**TFG Trafficking from ER to golgi regulator, Gallus gallus**

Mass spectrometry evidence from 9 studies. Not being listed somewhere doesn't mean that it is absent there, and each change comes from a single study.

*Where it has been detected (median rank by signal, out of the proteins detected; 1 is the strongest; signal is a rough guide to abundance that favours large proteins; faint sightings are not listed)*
brain | no. 710 of 6300 (1 study)
chondrogenic micromass culture | no. 720 of 5900 (1 study)
midbrain | no. 710 of 5800 (1 study)
embryonic fibroblasts | no. 470 of 2300 (1 study)
liver | no. 950 of 5300 (1 study)
blood plasma | no. 360 of 660 (1 study)
DT40 cells | no. 1400 of 5100 (2 studies, 1300 to 1500)
bursa of Fabricius (Gallus gallus with Reticuloendotheliosis virus) | no. 1500 of 5600 (1 study)

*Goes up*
day 15 vs day 1 of chondrogenic culture — chondrogenic micromass cultures from chicken embryonic limb bud chondroprogenitor cells — 2-fold (n=3)
day 6 vs day 1 of chondrogenic culture — chondrogenic micromass cultures from chicken embryonic limb bud chondroprogenitor cells — 1.6-fold (n=3)